## gnn, Glycogenin in Neurospora crassa [V5ILS6]

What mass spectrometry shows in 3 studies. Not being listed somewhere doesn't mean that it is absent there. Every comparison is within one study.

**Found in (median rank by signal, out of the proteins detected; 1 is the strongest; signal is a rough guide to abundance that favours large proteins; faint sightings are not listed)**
cultured cells; #1000 of 3200 (2 studies, 730 to 1300)
mycelium; #1400 of 3600 (1 study)
conidia; #2000 of 3600 (1 study)